# PC O-39:8

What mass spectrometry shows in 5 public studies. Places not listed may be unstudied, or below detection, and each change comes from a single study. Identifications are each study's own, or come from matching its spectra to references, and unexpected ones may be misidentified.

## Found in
- HCT116 spheroids (Homo sapiens) — 1 study
- HT-29 spheroids (Homo sapiens) — 1 study
- ear skin (Mus musculus) — 1 study
- skeletal muscle (Mus musculus) — 1 study
- lung airways (Mus musculus) — 1 study
- lung (Mus musculus) — 1 study
- mPDAC1 cells (Mus musculus) — 1 study
- pancreatic cancer cells (Mus musculus) — 1 study

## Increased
- arginine supplementation (1.149 mM) vs none, in TIFM with lipid-replete serum — KrasG12D; Trp53-null mouse pancreatic ductal adenocarcinoma cells (mPDAC1) cultured in TIFM supplemented with 1.149 mM arginine vs KrasG12D; Trp53-null mouse pancreatic ductal adenocarcinoma cells (mPDAC1) cultured in TIFM — 1.9-fold (n=3)